Y-box binding protein 3 (YBX3) in Oryctolagus cuniculus [A0A5F9D6S8]

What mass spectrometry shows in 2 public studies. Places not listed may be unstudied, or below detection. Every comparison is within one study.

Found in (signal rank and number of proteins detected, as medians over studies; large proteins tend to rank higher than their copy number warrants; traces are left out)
liver — #510 of 1100 (1 study)
heart left ventricle — #1200 of 4300 (1 study)
liver (Oryctolagus cuniculus with Rabbit haemorrhagic disease virus) — #710 of 1200 (1 study)